# Myxococcus xanthus GTP cyclohydrolase-2 (ribA)

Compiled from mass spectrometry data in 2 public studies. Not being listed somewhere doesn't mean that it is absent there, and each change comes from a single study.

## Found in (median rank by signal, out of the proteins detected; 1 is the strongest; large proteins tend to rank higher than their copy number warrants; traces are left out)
* cultured cells — #2600 of 4500 (2 studies, 2300 to 2900)

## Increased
* ddiA deletion vs wild type — exponentially growing suspension cultures of Myxococcus xanthus DK1622 in CTT medium — 2.2× (n=4)
* ddiA deletion vs wild type, both treated with mitomycin C for 5 h — exponentially growing suspension cultures of Myxococcus xanthus DK1622 in CTT medium — 1.7× (n=4)